Plasma lipids of rats on a high-fat versus a low-fat control diet, fasted before a meal

Plasma was collected by cardiac puncture before a meal from rats fed a high-fat diet and from rats fed a low-fat control diet. Lipids were compared by positive-mode LC-MS. Stearoyl-CoA desaturase (SCD) makes 16:1 and 18:1 fatty acids from saturated precursors. Omega-3 fatty acids such as EPA and DHA depend on dietary supply.

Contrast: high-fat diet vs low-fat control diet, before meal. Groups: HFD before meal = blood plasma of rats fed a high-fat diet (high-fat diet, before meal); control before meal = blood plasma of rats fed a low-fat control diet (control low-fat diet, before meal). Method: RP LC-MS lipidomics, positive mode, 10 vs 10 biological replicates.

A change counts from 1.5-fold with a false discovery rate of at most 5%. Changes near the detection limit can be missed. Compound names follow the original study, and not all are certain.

Of 431 compounds tested, 78 were higher and 86 lower in “HFD before meal” than in “control before meal”.

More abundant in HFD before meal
name,factor,same_direction_in
TG 52:0,9x,10/10
TG 54:1,5.8x,10/10
TG 54:0,5x,10/10
TG 50:0,4.6x,10/10
TG 52:1,4.3x,10/10
TG 16:0_18:0_18:0,4.2x,10/10
TG 16:0_17:0_18:0,4x,10/10
PC 17:1_20:4,3.8x,9/10
TG 18:0_20:4_22:4,3.7x,10/10
TG 53:1,3.7x,10/10
TG 56:4,3.5x,10/10
CAR 18:0,3.5x,10/10
PC O-42:4,3.4x,10/10
TG 16:0_22:4_22:5,3.3x,10/10
TG 56:0,3.2x,10/10
TG 18:0_19:0_18:1,3.1x,10/10
PE O-18:1_22:5,2.9x,10/10
DG 18:1_22:4,2.8x,8/10
TG 53:0,2.8x,10/10
TG 60:5,2.7x,10/10
DG 40:5,2.7x,8/10
TG 18:0_18:0_18:1,2.6x,10/10
TG 58:5,2.6x,10/10
DG 36:1,2.5x,10/10
PE 18:0_18:1,2.5x,10/10
PE 18:0_18:2,2.4x,10/10
SM 35:1;O2,2.4x,10/10
TG 54:2,2.4x,9/10
DG 16:0_18:0,2.4x,10/10
PC O-20:0_18:2,2.4x,10/10
PC 18:0_22:4,2.4x,10/10
TG 56:5,2.4x,9/10
PC P-40:3 or PC O-40:4,2.3x,10/10
CE 18:0,2.3x,10/10
TG 56:2,2.3x,10/10
PE P-40:4 or PE O-40:5,2.2x,10/10
TG 60:6,2.2x,10/10
PE 18:0_20:4,2.2x,10/10
PE O-18:1_20:3,2.2x,10/10
TG 51:1,2.1x,9/10
PC O-40:4,2.1x,10/10
DG 38:6,2.1x,10/10
TG 18:1_20:3_22:6,2.1x,10/10
TG 56:1,2.1x,10/10
TG 10:0_18:2_18:2,2.1x,10/10
TG 55:2,2x,10/10
TG 49:0,2x,10/10
SM 44:1;O2,1.9x,10/10
SM 36:2;O2,1.9x,10/10
TG 53:2,1.9x,9/10
DG 34:0,1.9x,10/10
TG 54:6,1.8x,9/10
TG 58:0,1.8x,10/10
TG 18:0_18:1_20:0,1.8x,9/10
PC P-38:4 or PC O-38:5,1.8x,10/10
TG 19:0_18:1_18:1,1.8x,9/10
TG 58:6,1.8x,8/10
TG 18:1_20:1_20:2,1.8x,10/10
TG 54:5,1.7x,9/10
PC 18:0_18:0,1.7x,10/10
PE O-18:1_20:4,1.7x,10/10
TG 58:10,1.7x,10/10
LPC 22:4,1.7x,9/10
PC P-38:3 or PC O-38:4,1.7x,10/10
TG 16:0_18:0_22:0,1.7x,10/10
LPC 18:0,1.6x,10/10
Cer 42:0;O3,1.6x,10/10
DG 38:5,1.6x,9/10
TG 18:0_18:1_22:6,1.6x,10/10
TG 16:0_20:4_22:6,1.6x,8/10
TG 55:1,1.6x,10/10
PC 17:2_20:4,1.6x,9/10
TG 16:0_18:0_21:0,1.6x,10/10
TG 56:6,1.6x,8/10
PE O-10:0_8:0,1.6x,10/10
PC 40:4,1.5x,9/10
SM 44:2;O2,1.5x,9/10
LPC P-18:0 or LPC O-18:1,1.5x,10/10

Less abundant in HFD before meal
compound,factor,same_direction_in
PC 40:9,52x,4/4
PC 16:0_15:1,17x,4/4
PC 30:1,12x,10/10
CE 16:1,12x,10/10
PC 38:7,7.3x,10/10
LPC 16:1,6.1x,10/10
PC 16:1_22:6,6x,10/10
PC 16:0_16:1,5.9x,10/10
TG 40:1,5.7x,10/10
TG 20:4_20:5_20:5,5x,6/6
PC 16:1_20:4,5x,10/10
PC 14:0_20:4,4.8x,10/10
CE 20:5,4.7x,10/10
PC 40:7,4.7x,10/10
TG 48:3,4.6x,10/10
TG 49:3,3.9x,10/10
TG 48:4,3.8x,10/10
PC O-32:0,3.8x,8/8
TG 58:12,3.7x,10/10
TG 18:2_20:5_20:5,3.7x,10/10
PC 32:3,3.5x,9/10
PC 34:3,3.5x,10/10
TG 50:5,3.5x,10/10
TG 46:3,3.4x,10/10
TG 14:0_18:2_20:5,3.3x,10/10
TG 50:3,3.2x,10/10
TG 48:2,3.2x,10/10
PC 14:0_18:2,3.2x,10/10
LPC 20:5,3.1x,10/10
TG 50:6,3.1x,10/10
TG 12:0_15:0_18:3,3.1x,8/8
TG 18:2_16:3_18:3,3x,10/10
TG 54:8,3x,10/10
TG 16:0_18:5_22:6,2.8x,10/10
TG 16:1_18:2_20:5,2.8x,10/10
TG 50:4,2.7x,10/10
PC 42:7,2.6x,10/10
TG 56:10,2.6x,10/10
TG 16:0_18:1_16:3,2.6x,10/10
TG 47:3,2.6x,10/10
TG 46:2,2.4x,10/10
PC 36:5,2.4x,10/10
TG 46:1,2.4x,10/10
TG 49:2,2.3x,10/10
TG 51:5,2.3x,10/10
TG 18:2_20:5_22:6,2.2x,10/10
ST 29:1;O,2.2x,10/10
TG 42:2,2.2x,10/10
TG 47:2,2.2x,10/10
TG 54:7,2.2x,10/10
LPC 17:1,2.2x,10/10
LPC 14:0,2.1x,10/10
TG 48:1,2.1x,10/10
PI 40:6,2.1x,10/10
TG 54:9,2.1x,10/10
PE 36:1,2.1x,10/10
PC 38:5,2.1x,10/10
TG 8:0_18:1_18:2,2.1x,10/10
TG 16:1_18:1_18:2,2x,10/10
DG 32:1,2x,10/10
SE 29:1/20:4,2x,10/10
TG 50:2,2x,10/10
TG 16:1_18:2_22:4,1.9x,10/10
Cer 42:2;O2,1.9x,10/10
PC 16:0_14:0,1.9x,10/10
LacCer 18:1;O2/16:0,1.8x,10/10
Cer 18:1;O2/24:2,1.8x,10/10
TG 16:0_18:1_20:0,1.8x,10/10
LPC 20:3/0:0,1.8x,10/10
ST 28:1;O,1.8x,10/10
LPC 18:1,1.8x,10/10
TG 47:1,1.7x,10/10
TG 52:5,1.7x,10/10
PI 36:2,1.7x,10/10
PC 31:0,1.7x,10/10
PC 35:4,1.7x,10/10
TG 52:6,1.7x,10/10
Cer 18:0;O2/24:0,1.6x,10/10
LPE 18:1,1.6x,10/10
TG 18:1_18:2_18:3,1.6x,10/10
TG 53:5,1.6x,10/10
CE 20:3,1.6x,9/10
TG 10:0_18:0_18:2,1.6x,8/10
PC 20:4_20:4,1.6x,9/10
CE 18:3,1.5x,9/10
TG 56:9,1.5x,10/10

Lipids carrying palmitoleate were lower on the high-fat diet, for example CE 16:1, LPC 16:1 and PC 16:0_16:1, while fully saturated TGs such as TG 52:0, TG 54:0 and TG 16:0_18:0_18:0 were higher, a pattern expected from reduced SCD activity. Lipids with EPA or DHA, including CE 20:5 and TG 18:2_20:5_20:5, were also lower. Part of these differences may come directly from the different fatty-acid makeup of the two diets rather than from the animals' own metabolism.